# Pseudomonas putida Sensor histidine kinase/response regulator (PP_3761) [Q88GG3]

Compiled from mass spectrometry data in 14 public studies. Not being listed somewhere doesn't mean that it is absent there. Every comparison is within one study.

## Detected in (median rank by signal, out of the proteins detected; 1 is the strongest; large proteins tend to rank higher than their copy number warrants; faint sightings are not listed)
* cultured cells	no. 650 of 2000 (14 studies, middle half 440 to 850)

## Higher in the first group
* isoprenol vs no isoprenol [Pseudomonas putida KT2440 strain HGL0640 cultured in M9 glucose medium]: 3.7x (n=3)
* acetate vs glucose as carbon source [Pseudomonas putida KT2440 wild-type strain cultures]: 4.6x (n=3)
* glucose with acetate vs glucose alone [Pseudomonas putida KT2440 wild-type strain cultures]: 2.4x (n=3)
* CRISPRi of PP_0812, PP_0815 vs control strain [Pseudomonas putida KT2440 isoprenol-producing CRISPRi strains]: 2.3x (n=3)
* CRISPRi of PP_0812, PP_4189 vs control strain [Pseudomonas putida KT2440 isoprenol-producing CRISPRi strains]: 2.5x (n=3)
* CRISPRi of PP_0813, PP_0814, PP_1769 vs control strain [Pseudomonas putida KT2440 isoprenol-producing CRISPRi strains]: 3.1x (n=3)
* CRISPRi PP_0368+PP_0812+PP_0813+PP_0815 vs control strain [Pseudomonas putida KT2440 CRISPRi strains engineered for isoprenol production]: 1.7x (n=3)
* CRISPRi PP_0813+PP_0814+PP_0815 vs control strain [Pseudomonas putida KT2440 CRISPRi strains engineered for isoprenol production]: 2.3x (n=3)
* CRISPRi PP_0814+PP_0815+PP_1506 vs control strain [Pseudomonas putida KT2440 CRISPRi strains engineered for isoprenol production]: 1.9x (n=3)

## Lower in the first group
* gacA deletion vs parent strain [engineered Pseudomonas putida KT2440 strain 2162 cells]: 6.3x (n=4)
* evolved strain LSM1 vs parental strain JE3692, both in glucose minimal medium [cells of engineered Pseudomonas putida KT2440 strains]: 2.4x (n=4)
* CRISPRi PP_0751+PP_4191 vs control strain [Pseudomonas putida KT2440 CRISPRi strains engineered for isoprenol production]: 2x (n=3)
* acetate-evolved clone vs parental strain, both grown in 100 mM acetate [genome-reduced Pseudomonas putida KT2440 SEM1.4 cells grown on acetate minimal medium]: 57x (n=4)
* gacA E197K and fabB L77P double mutant vs parental strain, both grown in 100 mM acetate [genome-reduced Pseudomonas putida KT2440 SEM1.4 cells grown on acetate minimal medium]: 24x (n=4)